mllt4a (Afadin, adherens junction formation factor a) in Danio rerio

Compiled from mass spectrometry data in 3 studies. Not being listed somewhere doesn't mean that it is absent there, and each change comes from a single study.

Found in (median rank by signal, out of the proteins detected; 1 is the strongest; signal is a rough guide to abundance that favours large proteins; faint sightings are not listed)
  ventricle — #830 of 5000 (1 study)
  atrium — #1200 of 5300 (1 study)
  embryo — #2400 of 7700 (1 study)
  larval trunk — #2400 of 5700 (1 study)